Gallus gallus ARL1 – Uncharacterized protein

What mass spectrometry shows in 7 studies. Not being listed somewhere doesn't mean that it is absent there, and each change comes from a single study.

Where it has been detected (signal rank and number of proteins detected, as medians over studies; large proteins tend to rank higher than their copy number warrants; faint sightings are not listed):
  chondrogenic micromass culture: no. 730 of 5900 (1 study)
  liver: no. 1400 of 5300 (1 study)
  bursa of Fabricius (Gallus gallus with Reticuloendotheliosis virus): no. 1500 of 5600 (1 study)
  midbrain: no. 1800 of 5800 (1 study)
  brain: no. 2400 of 6300 (1 study)
  DT40 cells: no. 3500 of 5100 (2 studies, 2700 to 4200)

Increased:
  day 15 vs day 1 of chondrogenic culture [chondrogenic micromass cultures from chicken embryonic limb bud chondroprogenitor cells]: 1.8-fold (n=3)
  day 6 vs day 1 of chondrogenic culture [chondrogenic micromass cultures from chicken embryonic limb bud chondroprogenitor cells]: 1.5-fold (n=3)